# Rrm2 Ribonucleoside-diphosphate reductase subunit M2, Rattus norvegicus

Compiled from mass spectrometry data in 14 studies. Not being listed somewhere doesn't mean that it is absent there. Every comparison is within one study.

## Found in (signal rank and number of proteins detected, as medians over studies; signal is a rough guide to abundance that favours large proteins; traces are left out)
heart primordium	no. 780 of 7200 (1 study)
astrocytes	no. 670 of 3700 (1 study)
primitive heart tube	no. 1100 of 7100 (1 study)
RCS cells	no. 890 of 3400 (1 study)
INS-1 832/13 cells	no. 1200 of 3200 (1 study)
C6 cells	no. 830 of 1300 (1 study)
PC12 cells	no. 1700 of 3900 (1 study)
thymus	no. 1900 of 3800 (1 study)
cultured neuronal cells	no. 2800 of 6300 (1 study)
INS-1 cells	no. 2600 of 5000 (1 study)
cardiomyocytes	no. 2800 of 4000 (3 studies, 1900 to 2900)

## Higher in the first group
lung tissue of rats; 24 h after oleic acid vs before treatment: 2.7x (n=3)

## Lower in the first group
rat primary oligodendrocyte precursor cells differentiated into oligodendrocytes in culture for 72 h after siRNA electroporation; Fbxw7 siRNA knockdown vs non-targeting control siRNA: 1.3x (n=5)
rat RCS chondrosarcoma cells; Torin1 vs untreated, wild type: 4.2x (n=4)
rat RCS chondrosarcoma cells; Torin1 vs untreated, Fam134a knockout: 4.7x (n=4)
rat RCS chondrosarcoma cells; Torin1 vs untreated, Fam134a/b/c triple knockout: 5.1x (n=4)
rat RCS chondrosarcoma cells; Torin1 vs untreated, Tex264 knockout: 4x (n=4)

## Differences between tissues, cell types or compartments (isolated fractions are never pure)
Rattus norvegicus; cardiac fibroblasts vs cardiomyocytes: quantified only in cardiomyocytes (n=3)